Title: HDAC5 (Histone deacetylase 5) in Homo sapiens

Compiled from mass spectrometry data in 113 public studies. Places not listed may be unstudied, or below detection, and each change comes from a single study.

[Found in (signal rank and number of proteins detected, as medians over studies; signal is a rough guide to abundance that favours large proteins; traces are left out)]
WM239A cells  #1100 of 7100 (1 study)
D283 Med cells  #1400 of 9600 (1 study)
THP-1 macrophages (Homo sapiens with Vaccinia virus)  #1600 of 7200 (1 study)
prefrontal cortex  #2300 of 8500 (1 study)
trophectoderm-like cells  #2300 of 8600 (1 study)
fibroblasts (Homo sapiens with Murine respirovirus)  #2300 of 7300 (1 study)
platelets  #1600 of 3100 (1 study)
blood platelets  #1900 of 4100 (1 study)
NCI-H929 cells  #2900 of 8500 (1 study)
LP-1 cells  #3000 of 8100 (1 study)
MAST109 cells  #3200 of 8700 (1 study)
iPSC-derived neuronal cells  #3100 of 7600 (1 study)
JJN-3 cells  #3300 of 8400 (1 study)
KCNR cells  #3500 of 8700 (1 study)
MM.1S cells  #3200 of 6900 (2 studies, 3100 to 3300)
NALM-6 cells  #3600 of 8100 (1 study)
Mast97 cells  #3700 of 8700 (1 study)
OPM-2 cells  #3600 of 8100 (1 study)
SK-N-BE(2) cells  #3600 of 7600 (1 study)
CD34+ hematopoietic stem/progenitor cells  #3500 of 7000 (1 study)
induced neurons  #3800 of 8000 (2 studies, 3400 to 4300)
HFFF-TERT fibroblasts (Homo sapiens with human cytomegalovirus)  #3300 of 5800 (1 study)
SEM cells  #3900 of 8100 (1 study)
VCaP cells  #3800 of 7100 (1 study)
mesangial cells  #3800 of 6800 (1 study)
RPMI 8226 cells  #3200 of 4900 (1 study)
germinal vesicle oocytes  #3600 of 6000 (1 study)
induced pluripotent stem cells  #4400 of 8700 (2 studies, 2800 to 6000)
COR-L24 cells  #4400 of 8500 (1 study)
hippocampal graft (Homo sapiens with Mus musculus)  #4100 of 7600 (1 study)
Merkel cell carcinoma xenograft tumor (Homo sapiens with Mus musculus)  #5000 of 11000 (1 study)
skin  #3500 of 5200 (1 study)
cortical organoids  #3800 of 6100 (1 study)
bone marrow plasma cells  #3900 of 5900 (1 study)
valve interstitial cells  #4400 of 7600 (1 study)
MCF-7 cells  #4600 of 8200 (2 studies, 4400 to 4700)
Hs 578T cells  #3800 of 5500 (1 study)
testis  #3900 of 5700 (1 study)
HCT116 cells  #5400 of 11000 (1 study)
HFFF-TERT fibroblasts (Homo sapiens with Human betaherpesvirus 5)  #4700 of 7800 (1 study)
brain  #4300 of 6300 (1 study)
A2780 cells  #4600 of 7300 (1 study)
2-cell embryo  #4200 of 6100 (1 study)
Huh7 cells  #5700 of 11000 (1 study)
MV4-11 cells  #4700 of 7400 (3 studies, 4700 to 5200)
SH-SY5Y cells  #5200 of 9200 (2 studies, 4500 to 5900)
white matter  #4600 of 6900 (1 study)
K562 cells  #5000 of 8100 (1 study)
iPSC-derived microglia  #4400 of 6500 (1 study)
1BR3-hTERT cells  #4800 of 7400 (1 study)
cerebral organoids  #4900 of 7800 (1 study)
THP-1 cells  #4600 of 6700 (2 studies, 4500 to 4700)
embryonic stem cells  #5300 of 8900 (1 study)
iPSC-derived neural cells  #5100 of 8300 (1 study)
MD55A3 cells  #5000 of 7700 (1 study)
HEK293T cells  #5200 of 8500 (3 studies, 3800 to 5900)
MDA-MB-468 cells  #6000 of 11000 (1 study)
KBM-7 cells  #5000 of 7500 (1 study)
1321N1 cells  #6000 of 11000 (1 study)
22Rv1 cells  #5000 of 7300 (1 study)
MEL202 R625G-DEG cells  #5200 of 7900 (1 study)
medulloblastoma  #5300 of 8200 (1 study)
U937 cells  #5000 of 7300 (1 study)
medulloblastoma tumor  #5400 of 8300 (1 study)
HEK293 cells  #5400 of 8200 (5 studies, 4900 to 6900)
iPSC-derived retinal pigment epithelium  #5200 of 7600 (1 study)
HT-29 cells  #5800 of 9400 (2 studies, 5400 to 6200)
iPSC-derived neurons  #5500 of 8200 (2 studies, 5400 to 5600)
embryoid bodies  #6100 of 9500 (1 study)
iPSC-derived cardiomyocytes  #6500 of 11000 (1 study)
iPSC-derived dopaminergic neurons  #6000 of 8800 (1 study)
SK-MEL-28 cells  #6800 of 11000 (1 study)
foreskin fibroblasts  #6200 of 9000 (1 study)

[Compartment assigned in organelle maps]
cytosol  NCI-H2009 cells, HEK293 cells
cytosol, including cytoskeleton  HCC827 cells

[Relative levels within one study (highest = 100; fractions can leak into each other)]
haematopoietic and lymphoid cancer cell lines 100, bone cancer cell lines 85, soft tissue cancer cell lines 73, esophagus cancer cell lines 73, down to thyroid cancer cells 27
HCC1569 cells 100, SK-BR-3 cells 75, HCC70 cells 72, HCC1187 cells 66, down to BT-549 cells 45
T47D cells 100, HCC1143 cells 99, HCC38 cells 51, MDA-MB-157 cells 50, down to CAL-51 cells 41
HCC1599 cells 100, SUM185PE cells 53, HCC2157 cells 53, MDA-MB-468 cells 50, down to MDA-MB-231 cells 40
COG-LL-402h cells 100, MHH-CALL-3 cells 94, MHH-CALL-4 cells 87, COG-LL-319h cells 85, down to MOLT-14 cells 25
COR-L24 cells 100, TT cells 6

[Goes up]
human A375 melanoma cells; vemurafenib (24 h) vs untreated: 2.9-fold (n=3)
human A431 epidermoid carcinoma cells; gefitinib (48 h) vs untreated, both with control siRNA: 1.4-fold (n=3)
10-week cortical organoids differentiated from human induced pluripotent stem cells vs human induced pluripotent stem cells (UCLiOO017-A-1 line); cortical organoids (IDMA medium) vs undifferentiated iPSCs: 2.8-fold (n=3)
cultured human cells (FamC set); Torin vs DMSO: 1.7-fold (n=4)
human neural stem cells differentiated in culture for 14 days vs human neural stem cells in culture; 14 days of differentiation (PBS) vs undifferentiated: 1.9-fold (n=3)
embryoid bodies differentiated from human HS980 embryonic stem cells vs human HS980 embryonic stem cells; embryoid body differentiation vs undifferentiated stem cells: 1.4-fold (n=3)
human HEK293 cells; ATP5F1B knockout vs wild type: 1.6-fold (n=3)
human HEK293 cells; SDHA knockout vs control: 1.9-fold (n=3)
human HEK293T cells; chronic heat stress 39 °C for 1 day vs 37 °C, Hsp90β knockout: 1.9-fold (n=3)
human HEK293T cells; chronic heat stress 39 °C for 4 days vs 37 °C, Hsp90β knockout: 1.8-fold (n=3)
human HFFF-TERT fibroblasts; C6L-deleted vs wild-type vaccinia virus infection (12 h): 3.6-fold (n=3)
human HFFF-TERT fibroblasts; MG132 (from 2 h after infection) vs no MG132, in vaccinia virus infection at 12 h: 6.2-fold (n=3)
human HT-1080 fibrosarcoma cells; RSL3 vs vehicle (DMSO): 1.6-fold (n=3)
human IMR90 lung fibroblasts; 8 uM Bortezomib (4 h) vs untreated, senescent cells: 1.6-fold (n=4)
human hiPSC-derived Ngn2-induced neurons vs human hiPSCs; Ngn2-induced neurons (18 days) vs hiPSCs: 4.1-fold (n=2)
H9 human embryonic stem cells differentiating into induced neurons by NGN2 induction; day 2 vs day 0 of neuronal differentiation: 1.6-fold (n=2)
H9 human embryonic stem cells differentiating into induced neurons by NGN2 induction; day 4 vs day 0 of neuronal differentiation: 1.5-fold (n=2)
H9 human embryonic stem cells differentiating into induced neurons by NGN2 induction; day 6 vs day 0 of neuronal differentiation: 1.6-fold (n=2)
H9 human embryonic stem cells differentiating into induced neurons by NGN2 induction; day 8 vs day 0 of neuronal differentiation: 1.5-fold (n=2); this study has 2 more such comparisons
human iPSC-derived cells carrying doxycycline-inducible NGN2, cultured feeder-free; day 7 of neuronal induction vs undifferentiated iPSCs: 5.8-fold (n=3)
human iPSC-derived cells carrying doxycycline-inducible NGN2, cultured feeder-free; day 14 of neuronal induction vs undifferentiated iPSCs: 6.2-fold (n=3)
human induced pluripotent stem cells differentiated into keratinocytes in culture; day 17 of differentiation vs day 0: 2.6-fold (n=5)
human NGN3-inducible iPSC-derived neurons (NGN3m line) differentiated in culture; day 3 vs day 0 of doxycycline-induced NGN3 differentiation: quantified only in Day 3 (n=3)
immortalized human KM155C25 skeletal muscle satellite cells; differentiation day 1 (24 h) vs proliferating myoblasts (day -1): 1.5-fold (n=3)
immortalized human KM155C25 skeletal muscle satellite cells; differentiation day 2 (48 h) vs proliferating myoblasts (day -1): 2-fold (n=3)
immortalized human KM155C25 skeletal muscle satellite cells; differentiation day 3 (72 h) vs proliferating myoblasts (day -1): 2-fold (n=3)
immortalized human KM155C25 skeletal muscle satellite cells; differentiation day 4 (96 h) vs proliferating myoblasts (day -1): 2.4-fold (n=3)
human MDA-MB-231 breast cancer cells; palbociclib (7 days) vs DMSO, in serum-containing medium: 2.7-fold (n=2)
human MDA-MB-231 breast cancer cells; palbociclib (7 days) vs DMSO, serum-free medium for the last 24 h: 2.4-fold (n=3)
human OCI-Ly8 diffuse large B cell lymphoma cells; DOT1L inhibitor vs DMSO: 1.6-fold (n=4)
human OCI-Ly8 diffuse large B cell lymphoma cells; EZH2 inhibitor vs DMSO: 1.7-fold (n=4)
human ReNcell neural stem cells differentiated into neurons; day 3 vs day 0 of neuronal induction, 2D culture: 2.9-fold (n=2)
human ReNcell neural stem cells differentiated into neurons; day 8 vs day 0 of neuronal induction, 2D culture: 1.7-fold (n=2)
human ReNcell neural stem cells differentiated into neurons; day 18 vs day 0 of neuronal induction, 2D culture: 1.9-fold (n=2)
human ReNcell neural stem cells differentiated into neurons; day 3 vs day 0 of neuronal induction, 3D culture: 1.6-fold (n=2)
human SW1222 colorectal cancer cells; acidic pH 6.4 vs pH 7.4, both in hypoxia: 2.3-fold (n=3)
human U937 promonocytic cells; prostratin vs untreated: 1.6-fold (n=3)
human UM-UC-3 urothelial carcinoma cells; HDAC5 overexpression vs vector-only control: quantified only in UM-UC-3 HDAC5 (n=4)

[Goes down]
human A549 cells; influenza A virus infection (18 h) vs mock: 1.9-fold (n=3)
adrenal gland tissue from children; adrenocortical tumour vs normal adrenal tissue: 1.8-fold (n=32)
primary B cells isolated from human peripheral blood and cultured; EBV infection (2 days) vs uninfected: 2-fold (n=3)
primary B cells isolated from human peripheral blood and cultured; EBV infection (4 days) vs uninfected: 1.9-fold (n=3)
primary B cells isolated from human peripheral blood and cultured; EBV infection (7 days) vs uninfected: 1.9-fold (n=3)
primary B cells isolated from human peripheral blood and cultured; EBV infection (14 days) vs uninfected: 2.2-fold (n=3)
primary B cells isolated from human peripheral blood and cultured; EBV infection (28 days) vs uninfected: 2.1-fold (n=3)
laser-microdissected epithelial cells from human fallopian tube lesions and high-grade serous carcinoma; invasive carcinoma vs FOXJ1-negative epithelium: 1.5-fold (n=6)
subcellular fractions of human fibroblast cells; Sendai virus infection vs uninfected: 1.3-fold (n=3)
human HEK293T cells; MG132 vs DMSO in cysteine-free medium: 2.1-fold (n=4)
human HEK293T cells; MLN4924 vs DMSO in cysteine-free medium: 1.7-fold (n=4)
human HFFF-TERT fibroblasts; vaccinia virus 6 h vs 18 h mock: 2-fold (n=3)
human HFFF-TERT fibroblasts; vaccinia virus 8 h vs 18 h mock: 2.3-fold (n=3)
human HFFF-TERT fibroblasts; vaccinia virus 12 h vs 18 h mock: 2.7-fold (n=3)
human HFFF-TERT fibroblasts; vaccinia virus 18 h vs 18 h mock: 2.8-fold (n=3)
human HFFF-TERT fibroblasts; vaccinia virus vs mock, both with AraC for 6 h: 2-fold (n=3)
human HFFF-TERT telomerase-immortalised foreskin fibroblasts; MVA infection (8 h) vs mock-infected: 1.5-fold (n=2)
human HFFF-TERT telomerase-immortalised foreskin fibroblasts; MVA infection (12 h) vs mock-infected: 1.6-fold (n=2)
human HFFF-TERT telomerase-immortalised foreskin fibroblasts; MVA infection (18 h) vs mock-infected: 1.6-fold (n=2)
human HFFF-TERT telomerase-immortalised foreskin fibroblasts; MVA infection with cytosine arabinoside (18 h) vs mock-infected: 2.2-fold (n=2)
NP-40-insoluble fraction of human IMR90 lung fibroblasts; replicative senescent vs proliferative: 1.8-fold (n=4)
NP-40-insoluble fraction of human IMR90 lung fibroblasts; replicative senescent vs proliferative, both ATP-supplemented: 2.7-fold (n=4)
proliferative early-passage human IMR90 lung fibroblasts; Inflachromene (5 days) vs untreated: 2.2-fold (n=3)
proliferative early-passage human IMR90 lung fibroblasts; serum starvation (0.01% FBS, 1 day) vs complete medium: 1.7-fold (n=3)
human IMR90 lung fibroblasts; replicative senescent vs proliferative cells: 1.7-fold (n=4)
day-12 induced neurons derived from human H9 embryonic stem cells; ATG12 knockout vs wild type: 1.4-fold (n=3)
human induced pluripotent stem cells 201B7 vs human dermal fibroblasts HDF1388 in culture; iPSC 201B7 vs parental dermal fibroblasts: 4.1-fold (n=3)
human induced pluripotent stem cells differentiated into keratinocytes in culture; passage 0 vs day 17 of differentiation: 2.7-fold (n=5)
human NGN3-inducible iPSC-derived neurons (NGN3m line) differentiated in culture; day 5 vs day 3 of doxycycline-induced NGN3 differentiation: quantified only in Day 3 (n=3)
human JMSU1 bladder cancer cells; erdafitinib-resistant vs parental: 1.7-fold (n=3)
in vitro differentiated human SGBS adipocytes; 10 µM TBBPA vs DMSO (8 days): 2-fold (n=4)
human SH-SY5Y neuroblastoma cells; differentiation for 10 days vs undifferentiated, wild type: 3.7-fold (n=3)
PMA-differentiated human THP-1 macrophages; MVA infection (4 h) vs mock-infected (4 h): 1.3-fold (n=2)
PMA-differentiated human THP-1 macrophages; MVA infection (12 h) vs mock-infected (12 h): 1.6-fold (n=2)
PMA-differentiated human THP-1 macrophages; MVA infection with cytosine arabinoside (12 h) vs mock-infected (12 h): 1.6-fold (n=2)
PMA-differentiated human THP-1 macrophages; heat-inactivated MVA (12 h) vs mock-infected (12 h): 1.6-fold (n=2)
human WERI-RB1 retinoblastoma cells; etoposide-resistant WERI-ETOR vs parental WERI-RB1: 2.6-fold (n=5)

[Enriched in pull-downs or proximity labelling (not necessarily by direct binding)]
streptavidin pull-downs of biotinylated proteins from human AD-293 cells transiently expressing BirA* fusions, grown with biotin; BirA*-TLK2 pull-down vs BirA* alone: 7.2-fold (n=9)
streptavidin pull-downs from human HEK293T cells transiently expressing BirA* fusion proteins; BirA*-LSD1 pull-down vs BirA*-NLS: 4.6-fold (n=3)
streptavidin pull-downs from human HEK293T cells transiently expressing BirA* fusion proteins; HDAC1-BirA* pull-down vs BirA*-NLS: 7-fold (n=3)
streptavidin pull-downs from human HEK293T cells transiently expressing BirA* fusion proteins; BirA*-CoREST1 pull-down vs BirA*-NLS: 5.9-fold (n=3)
streptavidin pull-downs from human HEK293T cells transiently expressing BirA* fusion proteins; BirA*-PHF21A pull-down vs BirA*-NLS: 4.5-fold (n=3)
BioID proximity-labelled proteins from human T-REx HEK293 cells; NS5 BioID vs negative control: 9.4-fold (n=4)

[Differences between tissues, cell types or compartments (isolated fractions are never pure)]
Homo sapiens CD4+ T cells; nucleus vs cytosol, resting cells: 1.7-fold lower (n=3)
Homo sapiens CD4+ T cells; membrane/organelle fraction vs cytosol, resting cells: 1.6-fold lower (n=3)
Homo sapiens; foreskin fibroblasts vs HS980 embryonic stem cells: 1.6-fold higher (n=3)

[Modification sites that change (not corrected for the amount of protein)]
S1108 phosphorylation (Q9UQL6): human cardiac myocytes (HCM) in culture; 10% serum (10 min) vs untreated: 8-fold lower (n=4)
S1108 phosphorylation (Q9UQL6): human HaCaT cells; 10% serum (10 min) vs untreated: 5.7-fold lower (n=4)
S1108 phosphorylation (Q9UQL6): human ML-1 cells; 10% serum (10 min) vs untreated: 4.1-fold lower (n=4)
S469 phosphorylation (Q9UQL6): human HaCaT cells; 10% serum (10 min) vs untreated: 14-fold lower (n=4)
S498 phosphorylation (Q9UQL6): human BT-474 cells; 10% serum (10 min) vs untreated: 1.9-fold higher (n=4)
S498 phosphorylation (Q9UQL6): human cardiac myocytes (HCM) in culture; 10% serum (10 min) vs untreated: 1.6-fold higher (n=4)
S498 phosphorylation (Q9UQL6): human foreskin fibroblast HFF-1 cells; monkeypox virus infection (24 h) vs mock: 2.3-fold lower (n=5)
S498 phosphorylation (Q9UQL6): human ML-1 cells; 10% serum (10 min) vs untreated: 2.8-fold higher (n=4)
S498 phosphorylation (Q9UQL6): differentiated human SGBS adipocytes at day 12 vs human SGBS preadipocytes; differentiated adipocytes (solvent) vs preadipocytes: quantified only in solvent (n=4)
S53 phosphorylation (Q9UQL6): human BT-474 cells; 10% serum (10 min) vs untreated: 4-fold lower (n=4)
S53 phosphorylation (Q9UQL6): human SU-DHL-4 cells; additional 10% serum (10 min) vs untreated: 3.3-fold higher (n=4)
S611 phosphorylation (Q9UQL6): human U251 glioblastoma cells; 10 µM L41 (72 h) vs untreated: 1.6-fold higher (n=4)
S611 phosphorylation (Q9UQL6): human U251 glioblastoma cells; 10 µM ALGERNON (72 h) vs untreated: 1.8-fold lower (n=4)
S661 phosphorylation (Q9UQL6): human A549-ACE2 cells; SARS-CoV-2 infection (24 h) vs mock: 1.6-fold higher (n=3)
S661 phosphorylation (Q9UQL6): washed blood platelets from healthy adult volunteers; CRP-XL (10 µg/ml, 5 min) vs resting: 3.8-fold higher (n=5)
S661 phosphorylation (Q9UQL6): human BT-474 cells; 10% serum (10 min) vs untreated: 2.8-fold higher (n=4)
S661 phosphorylation (Q9UQL6): human cardiac myocytes (HCM) in culture; 10% serum (10 min) vs untreated: 3-fold higher (n=4)
S661 phosphorylation (Q9UQL6): human DLD-1 cells; 10% serum (10 min) vs untreated: 2-fold higher (n=4)
S661 phosphorylation (Q9UQL6): human HaCaT cells; 10% serum (10 min) vs untreated: 3.2-fold higher (n=4)
S661 phosphorylation (Q9UQL6): human ML-1 cells; 10% serum (10 min) vs untreated: 78-fold higher (n=4)
S661 phosphorylation (Q9UQL6): human RPE-1 retinal pigment epithelial cells; DYRK1A(WT)-SFB overexpression vs parental: 2-fold lower (n=4)
S661 phosphorylation (Q9UQL6): human RPE-1 retinal pigment epithelial cells; kinase-dead DYRK1A(K188R)-SFB vs wild-type DYRK1A-SFB overexpression: 1.5-fold higher (n=4)
S661 phosphorylation (Q9UQL6): differentiated human SGBS adipocytes at day 12 vs human SGBS preadipocytes; differentiated adipocytes (solvent) vs preadipocytes: 4.2-fold higher (n=4)
S661 phosphorylation (Q9UQL6): human skin-derived mast cells cultured from skin; SCF (8 min) vs untreated: 2.4-fold higher (n=3)
S661 phosphorylation (Q9UQL6): human skin-derived mast cells cultured from skin; SCF (30 min) vs untreated: 2.3-fold higher (n=3)
S661 phosphorylation (Q9UQL6): human skin-derived mast cells cultured from foreskin tissue; SCF (8 min) vs untreated: 2.4-fold higher (n=3)
S661 phosphorylation (Q9UQL6): human skin-derived mast cells cultured from foreskin tissue; SCF (30 min) vs untreated: 2.3-fold higher (n=3)
S662 phosphorylation (Q9UQL6): washed blood platelets from healthy adult volunteers; CRP-XL (10 µg/ml, 5 min) vs resting: 5.6-fold higher (n=5)